== CD630_17680 – Membrane protein, Clostridioides difficile [Q186X8] ==

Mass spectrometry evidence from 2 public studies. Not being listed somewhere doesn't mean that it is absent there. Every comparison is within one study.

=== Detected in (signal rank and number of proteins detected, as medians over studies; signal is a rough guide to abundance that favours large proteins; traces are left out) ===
- cultured cells  rank 700 of 1500 (2 studies, 610 to 800)
- cultured cells (Clostridioides difficile with Agathobacter rectalis)  rank 1000 of 1700 (1 study)

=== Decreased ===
- Clostridioides difficile 630 grown anaerobically in mGAM medium; co-culture with Agathobacter rectalis vs mono-culture: 1.5-fold (n=4)